RPS2, Small ribosomal subunit protein uS5 in Bos taurus [O18789]

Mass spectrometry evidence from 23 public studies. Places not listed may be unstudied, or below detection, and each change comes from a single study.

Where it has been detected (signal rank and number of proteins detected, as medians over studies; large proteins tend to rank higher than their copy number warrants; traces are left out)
  myoblasts	no. 180 of 4800 (1 study)
  submandibular gland	no. 160 of 3100 (1 study)
  cumulus cells	no. 140 of 2100 (1 study)
  blastocyst	no. 150 of 2200 (2 studies, 140 to 160)
  endometrial epithelial cells	no. 160 of 1700 (1 study)
  MDBK cells	no. 260 of 3100 (1 study)
  MDBK cells (Bos taurus with Caprine alphaherpesvirus 1)	no. 260 of 3100 (1 study)
  anterior pituitary	no. 320 of 3800 (1 study)
  testis	no. 460 of 4400 (1 study)
  granulosa cells	no. 490 of 4100 (1 study)
  rumen epithelium	no. 530 of 3000 (1 study)
  kidney	no. 830 of 5200 (1 study)
  4-6 cell embryo	no. 540 of 1600 (1 study)
  oocytes	no. 420 of 840 (1 study)
  corpus luteum	no. 630 of 1700 (1 study)
  arcuate nucleus	no. 1200 of 4300 (1 study)
  8-12 cell embryo	no. 740 of 1600 (1 study)
  embryo	no. 780 of 1700 (1 study)
  milk somatic cells	no. 800 of 1500 (1 study)
  skeletal muscle	no. 650 of 940 (1 study)

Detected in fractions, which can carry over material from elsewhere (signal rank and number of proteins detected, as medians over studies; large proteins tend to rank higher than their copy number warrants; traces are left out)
  uterine fluid, extracellular vesicles	no. 110 of 1600 (2 studies, 86 to 140)
  BL20 cells, extracellular vesicles (Bos taurus with Theileria annulata)	no. 180 of 810 (1 study)
  liver, membranes	no. 230 of 1000 (1 study)

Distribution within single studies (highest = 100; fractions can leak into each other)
  blastocyst 100, 4-6 cell embryo 25, 8-12 cell embryo 16

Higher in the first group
  blastocyst vs 8-12 cell stage, in pools of 4 in vivo-developed embryos from Holstein donor cows: 8.8-fold (n=4)

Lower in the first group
  estrous cycle day 8-12 vs day 5-7, in corpus luteum of German Fleckvieh dairy cows: 2.5-fold (n=8)
  conventional differentiation medium vs undifferentiated myoblasts in myoblast medium, in primary bovine myoblast lines derived from skeletal muscle and expanded in culture: 2-fold (n=2)

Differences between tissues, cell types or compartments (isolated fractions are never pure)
  outer cortex region 1 vs outer cortex region 2, in insoluble fraction of lens cortex fiber cells from bovine lenses: 2.9-fold higher (n=4)
  outer cortex region 1 vs outer cortex region 2, in soluble fraction of lens cortex fiber cells from bovine lenses: 4-fold higher (n=4)